== Homo sapiens CPNE2 Copine-2 (entries 1 to 246 of 492) ==

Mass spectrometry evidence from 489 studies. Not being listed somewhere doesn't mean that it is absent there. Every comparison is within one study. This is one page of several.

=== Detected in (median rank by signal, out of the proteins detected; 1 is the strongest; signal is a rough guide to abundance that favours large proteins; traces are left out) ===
* cholangiocytes  rank 610 of 7500 (1 study)
* differentiated neurons  rank 530 of 3200 (1 study)
* THP-1 macrophages (Homo sapiens with Vaccinia virus)  rank 860 of 7200 (1 study)
* parietal cortex  rank 620 of 3700 (1 study)
* appendix  rank 480 of 2000 (1 study)
* occipital cortex  rank 720 of 3800 (1 study)
* blood neutrophils  rank 690 of 3500 (10 studies, middle half 530 to 990)
* head and neck squamous cell carcinoma tumor  rank 1200 of 9200 (1 study)
* SK-MEL-239 cells  rank 1000 of 4700 (1 study)
* medulla oblongata  rank 810 of 2900 (1 study)
* neutrophils  rank 850 of 3100 (4 studies, 500 to 1100)
* adrenal gland  rank 930 of 3600 (1 study)
* vertebral bone marrow  rank 460 of 760 (1 study)
* decidua  rank 740 of 1900 (1 study)
* breast  rank 1500 of 7300 (1 study)
* prostate  rank 710 of 1600 (2 studies, 340 to 1100)
* seminal vesicle  rank 760 of 1800 (1 study)
* thyroid  rank 850 of 2200 (1 study)
* bronchoalveolar lavage fluid  rank 1100 of 3200 (2 studies, 780 to 1500)
* temporal lobe  rank 1200 of 3800 (1 study)
* carotid artery  rank 940 of 2200 (1 study)
* tonsil  rank 960 of 2200 (1 study)
* iPSC-derived macrophages  rank 1800 of 7200 (2 studies, 1100 to 2600)
* B-ALL cells  rank 920 of 1800 (1 study)
* LGG275 astrocytoma cells  rank 1600 of 5300 (1 study)
* iPSC-derived endothelial cells  rank 1800 of 6700 (1 study)
* peripheral blood AML blasts  rank 1700 of 5500 (1 study)
* urinary bladder  rank 1600 of 4600 (1 study)
* astrocytes  rank 1600 of 4800 (2 studies, 510 to 2700)
* blood platelets  rank 1500 of 4100 (1 study)
* PL-21 cells  rank 1800 of 5700 (1 study)
* diffuse intrinsic pontine glioma cells  rank 1400 of 3300 (1 study)
* pelvis  rank 1800 of 5400 (1 study)
* saliva (microbial community with Homo sapiens)  rank 900 of 1400 (1 study)
* cardiac endothelial cells  rank 2200 of 8400 (1 study)
* Merkel cell carcinoma xenograft tumor (Homo sapiens with Mus musculus)  rank 2500 of 11000 (1 study)
* pleura  rank 1800 of 5500 (1 study)
* peripheral blood mononuclear cells  rank 2000 of 6300 (3 studies, 1100 to 3400)
* Hs 766T cells  rank 1200 of 2400 (2 studies, 980 to 1500)
* WI-38 cells  rank 1300 of 2500 (1 study)
* OCI-AML3 cells  rank 1800 of 5200 (2 studies, 1300 to 2300)
* low-density neutrophils  rank 1400 of 3200 (1 study)
* chorionic villi  rank 980 of 1500 (1 study)
* cortical organoids  rank 1800 of 4900 (4 studies, 1700 to 2600)
* IMR-90 cells  rank 2200 of 7500 (1 study)
* peripheral blood leukemia cells  rank 2000 of 5600 (3 studies, 1900 to 2600)
* endothelial colony forming cells  rank 2400 of 8300 (1 study)
* THP-1 macrophages  rank 2000 of 5500 (6 studies, 1000 to 2800)
* pelvis bone marrow  rank 2000 of 5500 (1 study)
* TIG-3 cells  rank 2200 of 6700 (1 study)
* patient-derived glioblastoma cells  rank 1700 of 4100 (1 study)
* cervical squamous cell carcinoma cells  rank 2100 of 6300 (1 study)
* placenta  rank 1300 of 2500 (1 study)
* telencephalic organoids  rank 2100 of 5900 (1 study)
* vertebra  rank 2000 of 5700 (1 study)
* skull bone marrow  rank 1800 of 4300 (1 study)
* synovial membrane  rank 2300 of 7000 (1 study)
* HFFF-TERT fibroblasts (Homo sapiens with human cytomegalovirus)  rank 2100 of 5800 (1 study)
* THP-1 cells (Homo sapiens with Mycobacterium marinum)  rank 1500 of 3100 (1 study)
* articular chondrocytes  rank 2400 of 7200 (1 study)
* hippocampal graft (Homo sapiens with Mus musculus)  rank 2500 of 7600 (1 study)
* WaGa cells (Homo sapiens with Merkel cell polyomavirus)  rank 1800 of 4200 (1 study)
* white matter  rank 2000 of 5200 (2 studies, 2000 to 2100)
* A549 cells (Homo sapiens with Severe acute respiratory syndrome coronavirus 2)  rank 2200 of 6000 (2 studies, 2100 to 2300)
* skull  rank 1800 of 4200 (2 studies, 1700 to 2000)
* H441 cells  rank 2500 of 7700 (2 studies, 2300 to 2800)
* U-87 MG cells  rank 2500 of 7900 (2 studies, 850 to 4200)
* brain organoids (Homo sapiens with Oropouche virus)  rank 2100 of 5200 (1 study)
* bile duct  rank 2000 of 4600 (1 study)
* lung endothelial cells  rank 2700 of 8500 (1 study)
* brain  rank 2000 of 4900 (4 studies, 1000 to 2500)
* vertebra bone marrow  rank 2200 of 5400 (1 study)
* liver sinusoidal endothelial cells  rank 2400 of 6800 (1 study)
* granulosa cells  rank 2200 of 5700 (1 study)
* DKFZ-BT66 cells  rank 2200 of 5700 (1 study)
* aortic endothelial cells  rank 2800 of 8600 (1 study)
* brain microvascular endothelial cells  rank 2100 of 4900 (5 studies, 1300 to 3200)
* fibroblasts (Homo sapiens with Murine respirovirus)  rank 2600 of 7300 (1 study)
* neural stem cells  rank 2800 of 8400 (2 studies, 2000 to 3500)
* DKFZ-BT40 cells  rank 2300 of 5600 (1 study)
* EA.hy926 cells  rank 2700 of 7900 (2 studies)
* Kasumi-1 cells  rank 2200 of 5200 (2 studies, 1900 to 2500)
* 3D bone model  rank 1800 of 3300 (1 study)
* blood outgrowth endothelial cells  rank 2800 of 8300 (1 study)
* anus  rank 1600 of 2600 (1 study)
* testis  rank 1400 of 2000 (1 study)
* liver endothelial cells  rank 2800 of 8400 (1 study)
* SKM-1 cells  rank 2400 of 6000 (1 study)
* umbilical vein endothelial cells  rank 2400 of 6200 (2 studies)
* kidney endothelial cells  rank 2900 of 8500 (1 study)
* colon  rank 2200 of 4800 (3 studies, 740 to 4400)
* olfactory bulb  rank 1800 of 3300 (1 study)
* temporal artery  rank 2000 of 4200 (1 study)
* thoracic aorta  rank 2600 of 6800 (1 study)
* PeTa cells  rank 1900 of 3700 (1 study)
* cerebral cortex  rank 2400 of 5600 (3 studies, 1900 to 3600)
* gingival crevicular fluid (Homo sapiens with microbial community)  rank 1600 of 2500 (1 study)
* endometrium  rank 2000 of 4000 (1 study)
* monocyte-derived macrophages  rank 2500 of 5700 (4 studies, 1500 to 3400)
* high-grade glioma  rank 2200 of 4600 (1 study)
* carotid atherosclerotic plaque  rank 2200 of 4400 (1 study)
* NALM-6 cells  rank 2900 of 8100 (1 study)
* NB4 cells  rank 2300 of 4900 (2 studies, 2100 to 2500)
* occipital artery  rank 2100 of 4200 (1 study)
* lung microvascular endothelial cells  rank 2200 of 4600 (1 study)
* K029A cells  rank 2700 of 6600 (1 study)
* ARPE-19 cells  rank 2700 of 6600 (2 studies, 660 to 4700)
* glioblastoma cells  rank 2800 of 7200 (3 studies, 1500 to 5100)
* placenta barrier model  rank 2800 of 7000 (1 study)
* neuroepithelial stem cells  rank 1900 of 3200 (1 study)
* HUVEC  rank 2900 of 7500 (4 studies, 1400 to 3800)
* hippocampus  rank 2300 of 4700 (2 studies, 1900 to 2700)
* THP-1 cells  rank 2400 of 5100 (15 studies, middle half 1600 to 3100)
* brain endothelial cells  rank 3100 of 8500 (1 study)
* HUVEC-CS cells  rank 2600 of 5900 (1 study)
* coronary artery endothelial cells  rank 2300 of 4800 (2 studies, 2000 to 2700)
* OECM-1 cells  rank 2800 of 6700 (1 study)
* iPSC-derived neuronal cells  rank 3000 of 7600 (1 study)
* fibroblasts (Homo sapiens with Human betaherpesvirus 5)  rank 2800 of 6900 (1 study)
* uterine fluid  rank 1700 of 2400 (1 study)
* endothelial cells  rank 2200 of 4300 (1 study)
* microglia  rank 2900 of 7200 (1 study)
* NCI-H2030 cells  rank 2600 of 5600 (2 studies, 1700 to 3400)
* OV231 cells  rank 2900 of 7200 (1 study)
* iPSC-derived dopaminergic neurons  rank 3200 of 8800 (1 study)
* iPSC-derived astrocytes  rank 2800 of 6800 (3 studies, 1000 to 3400)
* iPSC-derived cortical neurons  rank 2600 of 5500 (2 studies, 2200 to 3000)
* 1BR3-hTERT cells  rank 3000 of 7400 (1 study)
* astrocytes (Homo sapiens with Severe acute respiratory syndrome coronavirus 2)  rank 2600 of 5600 (1 study)
* medulloblastoma tumor  rank 3200 of 8300 (1 study)
* HL-60 cells  rank 2700 of 5700 (3 studies, 1900 to 3300)
* COR-L24 cells  rank 3200 of 8500 (1 study)
* ML-2 cells  rank 2700 of 5800 (1 study)
* astrocytes (Homo sapiens with Human immunodeficiency virus 1 with Severe acute respiratory syndrome coronavirus 2)  rank 2600 of 5600 (1 study)
* cerebral organoids  rank 2900 of 6500 (6 studies, 1800 to 2900)
* skin tumor  rank 2900 of 6500 (1 study)
* double-positive cells  rank 2700 of 5800 (1 study)
* Ramos cells  rank 2900 of 6600 (1 study)
* dermal microvascular endothelial cells  rank 2900 of 6700 (2 studies, 2100 to 3700)
* U2OS cells  rank 3100 of 7400 (7 studies, 1500 to 5200)
* liver metastasis  rank 3000 of 7000 (1 study)
* mobilized peripheral blood CD34+ cells  rank 3300 of 8300 (1 study)
* iPSC-derived cardioids  rank 2500 of 4600 (1 study)
* brainstem  rank 2300 of 4000 (1 study)
* SK-OV-3 cells  rank 2500 of 4900 (2 studies, 1900 to 3100)
* frontal cortex  rank 2400 of 4100 (3 studies, 670 to 2700)
* platelets  rank 2200 of 3500 (3 studies, 1800 to 2500)
* organotypic epidermis  rank 3000 of 6700 (1 study)
* fibroblasts  rank 3200 of 7300 (3 studies, 2500 to 5200)
* NCI-H1975 cells  rank 3300 of 7900 (1 study)
* leukemic stem/progenitor cells  rank 3300 of 7800 (1 study)
* NB1 cells  rank 3400 of 8300 (2 studies, 2700 to 4100)
* fibroblasts (Homo sapiens with human cytomegalovirus)  rank 3000 of 6600 (1 study)
* meninges  rank 2100 of 3100 (1 study)
* medulloblastoma  rank 3300 of 7700 (2 studies, 3100 to 3400)
* HT-1080 cells  rank 3400 of 8200 (3 studies, 2600 to 4000)
* frontal lobe  rank 2000 of 2900 (1 study)
* OCI-AML5 cells  rank 2900 of 5900 (1 study)
* prefrontal cortex  rank 3500 of 8500 (1 study)
* Ewing sarcoma cells  rank 3200 of 7300 (1 study)
* skin organoid epidermis  rank 3200 of 7100 (1 study)
* BT40 cells  rank 2600 of 4600 (1 study)
* monocytes  rank 2100 of 3100 (2 studies, 2000 to 2300)
* A549-hACE2 cells (Homo sapiens with Severe acute respiratory syndrome coronavirus 2)  rank 3100 of 6700 (1 study)
* CD34+ hematopoietic stem/progenitor cells  rank 3200 of 7000 (1 study)
* differentiated neural progenitor cells  rank 2900 of 5900 (1 study)
* GP2d cells  rank 3100 of 6700 (1 study)
* A549-hACE2 cells  rank 3100 of 6700 (1 study)
* cerebellum  rank 2400 of 3800 (3 studies, 1600 to 2500)
* cultured breast cell line  rank 3200 of 6900 (1 study)
* CA1 region of hippocampus  rank 2800 of 5300 (1 study)
* HLE-B3 cells  rank 2600 of 4600 (1 study)
* monocyte-derived mature dendritic cells (Homo sapiens with Human alphaherpesvirus 1)  rank 2400 of 3900 (1 study)
* AML blasts  rank 2900 of 5800 (2 studies, 2100 to 3800)
* mature monocyte-derived dendritic cells (Homo sapiens with human herpesvirus 2)  rank 2400 of 3800 (1 study)
* A-498 cells  rank 3300 of 7400 (1 study)
* iPSC-derived neural cells  rank 3500 of 8300 (1 study)
* C-28/I2 cells  rank 2400 of 3800 (1 study)
* BT-549 cells  rank 3400 of 7500 (1 study)
* mesangial cells  rank 3300 of 6800 (1 study)
* MKL-1 cells (Homo sapiens with Merkel cell polyomavirus)  rank 2500 of 3900 (1 study)
* OVCAR-8 cells  rank 3100 of 6300 (2 studies, 2800 to 3400)
* midbrain organoids  rank 2600 of 4400 (2 studies, 1300 to 3900)
* mesenchymal stem cells  rank 3400 of 7500 (1 study)
* hTERT RPE-1 cells  rank 3500 of 7800 (2 studies, 3200 to 3800)
* THP-1 cells (Homo sapiens with Semliki Forest virus)  rank 2800 of 4900 (1 study)
* U-937 cells  rank 3100 of 6100 (4 studies, 2800 to 3500)
* RCC4 cells  rank 3200 of 6300 (1 study)
* HFF-1 cells (Homo sapiens with Human betaherpesvirus 5)  rank 2800 of 5100 (1 study)
* SD-1 cells  rank 3000 of 5700 (1 study)
* entorhinal cortex  rank 2800 of 4800 (1 study)
* neurons  rank 3100 of 5800 (1 study)
* A549 cells  rank 3500 of 7400 (16 studies, middle half 2600 to 4100)
* PANC-1 cells  rank 3400 of 7200 (4 studies, 2100 to 4500)
* ME-1 cells  rank 3100 of 5800 (1 study)
* monocyte-derived mature dendritic cells  rank 2500 of 3900 (1 study)
* Hs 578T cells  rank 3100 of 5800 (1 study)
* mature monocyte-derived dendritic cells  rank 2500 of 3800 (1 study)
* embryonic stem cells  rank 3900 of 9000 (3 studies, 3600 to 5300)
* OE33 cells  rank 2800 of 4600 (2 studies, 2100 to 3500)
* pancreatic stellate cells  rank 2700 of 4200 (1 study)
* lentoid bodies  rank 3900 of 8700 (1 study)
* SKOV3-IP1 cells  rank 3300 of 6300 (1 study)
* AML cells  rank 3200 of 5800 (4 studies, 2000 to 3600)
* lung  rank 3100 of 5300 (6 studies, 950 to 4600)
* PLB-985 cells  rank 3200 of 5900 (1 study)
* RKO cells  rank 3200 of 5600 (4 studies, 400 to 4500)
* substantia nigra  rank 3000 of 5000 (2 studies, 2600 to 3400)
* HCT116 cells  rank 3500 of 6700 (13 studies, middle half 2500 to 4400)
* T-ALL cells  rank 3700 of 7500 (1 study)
* OCI-AML2 cells  rank 3300 of 6100 (1 study)
* OKF6/TERT1 cells  rank 2700 of 4100 (1 study)
* mature monocyte-derived dendritic cells (Homo sapiens with human herpesvirus 1)  rank 2600 of 3800 (1 study)
* KG-1a cells  rank 3300 of 6000 (1 study)
* colon cancer cells  rank 3300 of 6100 (1 study)
* monocyte-derived mature dendritic cells (Homo sapiens with Human alphaherpesvirus 2)  rank 2700 of 3900 (1 study)
* CD34+ bone marrow cells  rank 2800 of 4100 (1 study)
* dermal lymphatic endothelial cells  rank 2900 of 4600 (1 study)
* SNU-387 cells  rank 3400 of 6300 (2 studies, 3200 to 3700)
* H4 cells  rank 3100 of 5100 (1 study)
* UM-UC-3 cells  rank 3100 of 5200 (1 study)
* A549-ACE2 cells (Homo sapiens with Severe acute respiratory syndrome coronavirus 2)  rank 3500 of 6300 (1 study)
* dentate gyrus  rank 3000 of 4900 (1 study)
* AC16 cells  rank 3500 of 6500 (2 studies, 2900 to 4100)
* HFF-1 cells  rank 3700 of 7200 (2 studies, 2900 to 4500)
* MDA-MB-468 cells  rank 4100 of 8800 (2 studies, 3700 to 4500)
* A549-ACE2 cells  rank 3500 of 6300 (1 study)
* colorectal tumor  rank 3900 of 8000 (2 studies, 3500 to 4400)
* MCF-7 cells  rank 3600 of 6600 (5 studies, 680 to 4600)
* PNT1A cells  rank 3200 of 5300 (1 study)
* MOLM-13 cells  rank 3800 of 7600 (2 studies, 2700 to 5000)
* mammary epithelial and breast cancer cell lines  rank 2900 of 4300 (1 study)
* HMC3 cells  rank 4000 of 8100 (2 studies, 2700 to 5200)
* A549 cells (Homo sapiens with Human adenovirus C serotype 5)  rank 3300 of 5600 (1 study)
* embryoid bodies  rank 4300 of 9500 (1 study)
* NCI-H1568 cells  rank 3800 of 7200 (1 study)
* A1847 cells  rank 2900 of 4400 (1 study)
* luminal progenitor cells  rank 3400 of 5800 (1 study)
* SaOS-2 cells  rank 3300 of 5400 (2 studies, 1800 to 4700)
* RS4;11 cells  rank 3400 of 5800 (1 study)
* GAMG cells  rank 3700 of 7000 (2 studies, 2800 to 4700)
* MEL202 R625G-DEG cells  rank 4000 of 7900 (1 study)
* Mono-Mac-6 cells  rank 3500 of 6000 (1 study)
* HEK293T cells (Homo sapiens with Severe acute respiratory syndrome coronavirus 2)  rank 3300 of 5200 (1 study)
* DU145 cells  rank 3500 of 6200 (2 studies, 3100 to 4000)
* SK-MEL-147 cells  rank 4000 of 8000 (1 study)